Candida albicans MET16, Phosphoadenylyl-sulfate reductase (Thioredoxin) [Q5A0Z0]

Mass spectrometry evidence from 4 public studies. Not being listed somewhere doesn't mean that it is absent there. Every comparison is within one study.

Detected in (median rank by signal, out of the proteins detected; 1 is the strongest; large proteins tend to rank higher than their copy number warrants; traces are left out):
* cultured cells  no. 1500 of 3600 (3 studies, 1000 to 1800)
* bone marrow-derived macrophages (Mus musculus with Candida albicans)  no. 6200 of 9300 (1 study)

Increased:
* 15 min copper stress vs before copper, wild type — Candida albicans cells — 1.5x (n=3)

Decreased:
* Lee medium vs YNB minimal medium — Candida albicans SC5314 cells — 2.7x (n=4)
* Spider medium vs YNB minimal medium — Candida albicans SC5314 cells — 2.5x (n=4)